# Oxylipins, free fatty acids and bile acids in whole blood from healthy people

Whole blood from healthy people, collected as controls for a study of maple syrup urine disease, was extracted with cold methanol, acetonitrile and water. The extract was run on a reversed-phase liquid chromatography–mass spectrometry panel in negative ion mode that targets oxylipins, which are oxidized products of polyunsaturated fatty acids such as prostaglandins, leukotrienes, HETEs and HODEs. The same panel also picks up free fatty acids and conjugated and unconjugated bile acids.

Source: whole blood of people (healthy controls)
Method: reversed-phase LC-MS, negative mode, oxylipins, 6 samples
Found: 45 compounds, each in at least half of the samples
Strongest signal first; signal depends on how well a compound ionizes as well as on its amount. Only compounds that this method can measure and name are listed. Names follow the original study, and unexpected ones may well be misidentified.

| rank | name | seen in |
| --- | --- | --- |
| 1 | Linoleic acid | 6/6 |
| 2 | Arachidonic acid | 6/6 |
| 3 | Myristic acid | 6/6 |
| 4 | 13-HODE | 6/6 |
| 5 | Docosahexaenoic acid | 6/6 |
| 6 | 9-HODE | 6/6 |
| 7 | Palmitelaidic acid | 6/6 |
| 8 | alpha-Linolenic acid | 6/6 |
| 9 | Glycodeoxycholic acid | 6/6 |
| 10 | Stearic acid | 6/6 |
| 11 | Lauric acid | 6/6 |
| 12 | Glycocholic acid | 6/6 |
| 13 | EPA | 6/6 |
| 14 | 12-HETE | 6/6 |
| 15 | Docosapentaenoic acid | 6/6 |
| 16 | 13-OxoODE | 6/6 |
| 17 | 9-OxoODE | 6/6 |
| 18 | 15(S)-HETE | 6/6 |
| 19 | Capric acid | 6/6 |
| 20 | Ursodeoxycholic acid or Chenodeoxycholic acid | 6/6 |
| 21 | Dihomo-gamma-linolenic acid | 6/6 |
| 22 | LXA4 | 6/6 |
| 23 | Taurochenodeoxycholic acid | 6/6 |
| 24 | LTB4 | 6/6 |
| 25 | Taurodeoxycholic acid | 6/6 |
| 26 | Glycoursodeoxycholic acid | 6/6 |
| 27 | 8-iso-PGE2 or Prostaglandin E2 | 6/6 |
| 28 | 13,14-Dihydro-15-keto-PGE2 | 6/6 |
| 29 | Taurocholic acid | 6/6 |
| 30 | 5-HETE | 6/6 |
| 31 | Prostaglandin F2alpha or 11beta-Prostaglandin F2alpha or Prostaglandin E1 or 5-iPF2alpha-VI | 6/6 |
| 32 | 6-keto-PGF1alpha | 6/6 |
| 33 | Resolvin E1 | 6/6 |
| 34 | 11beta-13,14-Dihydro-15-keto-PGF2alpha | 6/6 |
| 35 | Glycolithocholic acid | 6/6 |
| 36 | Cholic acid | 6/6 |
| 37 | Deoxycholic acid | 6/6 |
| 38 | 8-iso-PGF2alpha | 6/6 |
| 39 | 17-HDHA | 6/6 |
| 40 | Heptadecanoic acid | 6/6 |
| 41 | Prostaglandin A2 or Prostaglandin B2 or Prostaglandin J2 | 6/6 |
| 42 | Taurolithocholic acid | 6/6 |
| 43 | 8-iso-PGF1alpha | 5/6 |
| 44 | Pentanoic acid | 6/6 |
| 45 | Lithocholic acid | 6/6 |

The parent polyunsaturated fatty acids, linoleic and arachidonic acid, give by far the strongest signals. Their oxidation products 9- and 13-HODE, from linoleic acid, lead the oxylipins, followed by 12-HETE from arachidonic acid. Glycine-conjugated bile acids lead the bile acids. Signal intensity depends on how well each compound ionizes, so ranks between chemically different compounds are only a rough guide to relative amounts.